CHLRE_17g708750v5 Uncharacterized protein in Chlamydomonas reinhardtii

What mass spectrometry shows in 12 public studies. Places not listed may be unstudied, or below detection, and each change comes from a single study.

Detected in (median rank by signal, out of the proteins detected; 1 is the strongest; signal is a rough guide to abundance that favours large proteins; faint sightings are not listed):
  cultured cells; rank 890 of 2700 (9 studies, middle half 750 to 1200)

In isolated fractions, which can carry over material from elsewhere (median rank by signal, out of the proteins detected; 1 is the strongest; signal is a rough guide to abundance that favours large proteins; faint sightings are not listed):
  cultured cells, extracellular vesicles; rank 73 of 1400 (1 study)
  culture medium; rank 82 of 450 (1 study)
  cultured cells, thylakoids; rank 550 of 2200 (1 study)